## Proteome of human umbilical vein endothelial cells cultured with IgG from healthy donors (rows 1–195 of 1565)

Primary human umbilical vein endothelial cells (HUVEC) at fifth passage were incubated for 24 hours with total IgG purified from the blood of healthy donors, then lysed whole and analysed by label-free LC-MS/MS. This condition serves as the reference for judging how IgG from people with systemic sclerosis, an autoimmune disease with prominent vascular injury, alters the endothelial proteome.

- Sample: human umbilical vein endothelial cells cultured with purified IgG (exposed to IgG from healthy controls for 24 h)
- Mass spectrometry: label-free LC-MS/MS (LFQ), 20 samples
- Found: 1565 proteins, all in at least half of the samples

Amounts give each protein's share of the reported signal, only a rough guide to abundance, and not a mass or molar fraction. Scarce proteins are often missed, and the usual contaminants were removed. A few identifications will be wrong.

gene,share (ppm)
H2BC9/H2BC12/H2BC15/…,50000
H2BC21/H2BC3/H2BC17/…,50000
ACTB,38000
H3C1/H3-4/H3-5,35000
H3-3A,34000
ACTC1/ACTA2/ACTG2/…,34000
H4C1,25000
H2AC21,19000
H2AC6,19000
H2AC14/H2AC12/H2AJ/…,18000
H2AX,18000
H2AZ2/H2AZ1,17000
H3-7,15000
VIM,14000
RPS7,13000
LGALS1,12000
S100A6,11000
TMSB4X,8300
ANXA2/ANXA2P2,7800
TMSB10,7500
GAPDH,6200
CD59,6100
EEF1A1/EEF1A1P5,4700
HSPA6,4200
LDHA,3900
HSPE1,3900
LDHB,3600
TUBA1C,3400
TUBA1B,3300
MT2A/MT1X/MT1G,3300
CAV1,3200
CALR,3200
ENO1,3100
NPM1,3100
GLRX3,3000
PFN1,2900
TXNDC5,2900
HSPA5,2800
CFL1,2800
TPM4,2800
TPM3,2700
TPM1,2700
HEL-S-273,2600
SFN,2600
HMGA1,2500
YWHAH,2500
YWHAE,2500
YWHAG,2500
YWHAZ,2400
YWHAB,2400
AHNAK,2400
YWHAQ,2400
H1-2,2400
H1-4,2400
H1-5,2400
TUBB,2400
FKBP1A,2300
H1-3,2300
HSPA8,2300
SLC25A6/SLC25A4,2300
NNMT,2200
HSP90B1,2200
PRDX4,2200
SLC25A5,2200
PRDX1,2200
RPS27A/UBB,2100
HSPB1,2100
TUBB4B,2100
TUBB2A,2000
P4HB,2000
PDIA3,2000
TUBB8,2000
LMNA,1900
KRT18,1900
MYL6,1900
CAVIN1,1900
PKM,1900
PLS3,1700
MYH9,1700
HSPD1,1700
HNRNPA1/HNRNPA1L3,1700
SH3BGRL3,1700
HSP90AB1,1600
B4DE59,1600
KRT19,1600
TPI1,1600
HSP90AB2P,1500
HSP90AA1,1500
TUBB4A,1500
FLNA,1500
FLNC,1500
FLNB,1500
ALDOA,1400
MSN,1400
TAGLN2,1400
ANXA5,1400
LAMP1,1400
HSPA1A/HSPA1B,1400
MARCKS,1400
TGM2,1300
GNB4,1300
S100A11,1300
RTN4,1300
RBMX/RBMXL1,1300
GNB1,1300
HNRNPA2B1,1300
EZR,1300
GNB2,1300
ANPEP,1300
VDAC1,1300
ANXA1,1200
EEF2,1200
TKT,1200
CD9,1200
SLC25A3,1200
LMNB1,1200
LMNB2,1200
RPS3A,1200
HNRNPM,1200
SERPINH1,1100
HYOU1,1100
MYH10,1100
ACTN1,1100
ACTN4,1100
RPLP2,1100
CTSB,1100
CFL2,1000
RPL8,1000
HNRNPH2,1000
VDAC2,1000
EFTUD2,1000
HNRNPK,1000
HNRNPH1,990
PCBP2,970
PCBP1,940
MYH14,940
RPL15,940
RAN,930
HMGB1/HMGB1P1,910
RPL6,900
CKAP4,900
RPS3,860
RPL7A,860
TXN,850
PDIA6,850
RPL31,840
HSPE1-MOB4,840
RPL23A,840
RPL18,840
RPS4X,820
CSRP1,820
RPL7,820
COX4I1,820
RPL23,810
RPL32,810
RPL13,810
ANXA6,800
RPL14,800
ATP5F1A,800
FERMT2,790
PPIB,790
MDH2,780
PSAP,780
ROCK2,770
PRDX2,770
RDX,770
TUBB6,750
GSTP1,750
ITGB1,750
RPS2,750
RPL19,740
RPS19,740
TUBB3,730
DPYSL3,730
RPS8,720
RPS27L,710
NME2,710
PGK1,710
RPL35,690
CALM1/CALM2/CALM3,690
LASP1,690
HNRNPA3,690
RPL12,670
CALU,670
WDR1,670
RPL18A,670
RPS14,660
CDC42,660
SETSIP,660
RPL11,660
RPL30,660
RACK1,650
PPIA,650
EEF1D,650
HMGN2,640

Histones and cytoplasmic actin lead the list, followed by endothelial and mesenchymal staples such as vimentin, galectin-1, S100A6, annexin A2, the thymosins, CD59 and caveolin-1, the scaffold of the caveolae that are abundant in endothelium. Values are each protein's share of the total measured intensity, not absolute amounts. Actin, tropomyosin and histone entries share most of their peptides across isoforms, so gene-level assignments such as cardiac actin should not be read as evidence that those particular isoforms are expressed.